# Saccharomyces cerevisiae ENP2 – Ribosome biogenesis protein ENP2

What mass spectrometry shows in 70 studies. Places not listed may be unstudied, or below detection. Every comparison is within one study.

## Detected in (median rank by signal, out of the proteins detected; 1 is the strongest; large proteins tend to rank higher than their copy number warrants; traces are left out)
* cultured cells: rank 1400 of 3500 (56 studies, middle half 1100 to 1800)

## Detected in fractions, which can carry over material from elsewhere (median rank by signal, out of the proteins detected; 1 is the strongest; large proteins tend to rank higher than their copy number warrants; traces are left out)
* cultured cells, chromatin: rank 290 of 4300 (2 studies, 160 to 420)
* cultured cells, crude membranes: rank 340 of 3500 (1 study)
* cultured cells, nucleus: rank 550 of 3400 (1 study)
* cultured cells, 78,000 g pellet: rank 670 of 2800 (1 study)
* cultured cells, carbonate-washed membranes: rank 810 of 2900 (1 study)
* cultured cells, 24,000 g pellet: rank 910 of 3400 (1 study)
* cultured cells, mitochondria: rank 860 of 3000 (1 study)

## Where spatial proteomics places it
* nucleus: yeast cells

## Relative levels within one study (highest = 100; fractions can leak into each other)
* fractions of cultured cells: ER membranes, Rtn1 immunoisolation 100, crude membranes 94, whole 61, carbonate-washed membranes 45
* fractions of cultured cells: 78,000 g pellet 100, 24,000 g pellet 79, 12,000 g pellet 57, 1,000 g pellet 50, down to 3,000 g pellet 34

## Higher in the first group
* 30 min recovery vs YPE growth, wild type [Saccharomyces cerevisiae cells]: 1.7x (n=3)
* 2 h recovery vs YPE growth, wild type [Saccharomyces cerevisiae cells]: 2.1x (n=3)

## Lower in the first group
* tunicamycin (4 h) vs untreated [wild-type Saccharomyces cerevisiae cells grown in SCD medium]: 2.9x (n=4)
* rpn4 deletion vs wild type, both untreated [wild-type Saccharomyces cerevisiae cells grown in SCD medium]: 1.7x (n=4)
* tunicamycin (4 h) vs untreated, in rpn4 deletion cells [wild-type Saccharomyces cerevisiae cells grown in SCD medium]: 1.8x (n=4)
* 42 °C for 30 min then recovery at 25 °C vs 25 °C [soluble fraction of Saccharomyces cerevisiae cultures]: 1.6x (n=3)
* 46 °C for 10 min vs 25 °C [soluble fraction of Saccharomyces cerevisiae cultures]: 11x (n=3)
* 46 °C for 30 min vs 25 °C [soluble fraction of Saccharomyces cerevisiae cultures]: quantified only in 25 °C (n=3)
* nitrogen limitation (C/N 30) vs carbon limitation [Saccharomyces cerevisiae chemostat cultures at dilution rate 0.2 per hour]: 1.6x (n=2)
* nitrogen limitation (C/N 50) vs carbon limitation [Saccharomyces cerevisiae chemostat cultures at dilution rate 0.2 per hour]: 1.9x (n=2)
* nitrogen limitation (C/N 115) vs carbon limitation [Saccharomyces cerevisiae chemostat cultures at dilution rate 0.2 per hour]: 2x (n=2)
* Zeocin vs untreated, in wild-type cells [chromatin fraction of alpha-factor G1-arrested Saccharomyces cerevisiae cells]: 2x (n=3)
* 42 °C for 60 min vs 25 °C, Hsf1-depleted Msn2/4-deleted cells [Saccharomyces cerevisiae cells]: quantified only in Mutant soluble 25C (n=3)
* Hsf1 depletion with Msn2/Msn4 deletion vs wild type, at 42 °C for 60 min [Saccharomyces cerevisiae cells]: quantified only in WT soluble 42C (n=3)
* 8 mM DTT (2 h) vs untreated [whole-cell homogenate of Saccharomyces cerevisiae (strain SSY122) cells grown in SCD medium]: 1.5x (n=3)
* 2 ug/ml tunicamycin (3 h) vs untreated [whole-cell homogenate of Saccharomyces cerevisiae (strain SSY122) cells grown in SCD medium]: 1.5x (n=3)
* ethanol vs glucose as carbon source, wild type [Saccharomyces cerevisiae cells]: 2.7x (n=4)

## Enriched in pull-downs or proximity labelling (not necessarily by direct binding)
* eGFP-Atg8 pull-down (wild-type Ede1) vs untagged control [anti-GFP pull-downs from rapamycin-treated Saccharomyces cerevisiae cells]: 3.3x (n=4)
* eGFP-Atg8 pull-down (Ede1 AIM mutant) vs untagged control [anti-GFP pull-downs from rapamycin-treated Saccharomyces cerevisiae cells]: 5.5x (n=4)
* Dhh1-TAP pull-down vs total extract [TAP-tag purifications from Saccharomyces cerevisiae cells vs total protein extract of Saccharomyces cerevisiae cells]: 6.8x (n=3)
* Lsm1-TAP pull-down vs total extract [TAP-tag purifications from Saccharomyces cerevisiae cells vs total protein extract of Saccharomyces cerevisiae cells]: 6.7x (n=3)
* eIF2A-TAP pull-down vs total lysate input [Saccharomyces cerevisiae eIF2A-TAP strain with catalytic-dead Xrn1 (D206A), grown in YPGlu medium]: 24x (n=6)
* Myc-tagged N-terminal deletion Stm1 pull-down vs control pull-down [anti-Myc pull-downs from Saccharomyces cerevisiae cells]: quantified only in Stm1 deltaN (n=3)
* Pwp2-GFP pull-down vs GFP alone, both with empty vector [GFP-Trap pull-downs from baker's yeast cells]: quantified only in Pwp2 ev (n=4)
* Pwp2-GFP pull-down vs GFP alone, both with b2-DHFR clogger induced [GFP-Trap pull-downs from baker's yeast cells]: 59x (n=4)
* Utp18-GFP pull-down vs GFP alone, both with empty vector [GFP-Trap pull-downs from baker's yeast cells]: quantified only in Utp18 ev (n=4)
* Utp18-GFP pull-down vs GFP alone, both with b2-DHFR clogger induced [GFP-Trap pull-downs from baker's yeast cells]: 35x (n=4)

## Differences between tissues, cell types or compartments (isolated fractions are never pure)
* Elo3-isolated ER membranes vs whole cell lysate [Saccharomyces cerevisiae cells expressing Elo3 bait grown in SCD complete medium]: 2.2x lower (n=3)
* Rtn1-isolated ER membranes vs whole cell lysate [Saccharomyces cerevisiae cells expressing Rtn1 bait grown in SCD complete medium]: 2.6x lower (n=3)

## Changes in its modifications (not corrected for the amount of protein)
* S465 phosphorylation (P48234): rapamycin for 1 h vs untreated, in npr1 deletion cells [Saccharomyces cerevisiae cells grown in synthetic dextrose complete medium]: 2x lower (n=3)
* S465 phosphorylation (P48234): nitrogen starvation vs exponential growth, wild type [Saccharomyces cerevisiae wild-type cells grown in synthetic dextrose complete medium]: 2.2x lower (n=6)
* S529 phosphorylation (P48234): 8 days of starvation vs exponential growth, both untreated [Saccharomyces cerevisiae cells grown in SD medium]: 2.4x lower (n=3)
* S529 phosphorylation (P48234): starvation vs exponential growth [Saccharomyces cerevisiae BY4741 cells]: 4.7x lower (n=2)
* S550 phosphorylation (P48234): starvation vs exponential growth [Saccharomyces cerevisiae BY4741 cells]: 2.8x lower (n=2)
* S555 phosphorylation (P48234): starvation vs exponential growth [Saccharomyces cerevisiae BY4741 cells]: 2.4x lower (n=2)
* S563 phosphorylation (P48234): nitrogen starvation vs exponential growth, wild type [Saccharomyces cerevisiae wild-type cells grown in synthetic dextrose complete medium]: 2x lower (n=6)
* S569 phosphorylation (P48234): 8 days of starvation vs exponential growth, both untreated [Saccharomyces cerevisiae cells grown in SD medium]: quantified only in day 8 untreated (n=3)
* S671 phosphorylation (P48234): starvation vs exponential growth [Saccharomyces cerevisiae BY4741 cells]: 2.5x lower (n=2)
* S671 and/or S672 phosphorylation (P48234): 8 days of starvation vs exponential growth, both untreated [Saccharomyces cerevisiae cells grown in SD medium]: 2x lower (n=3)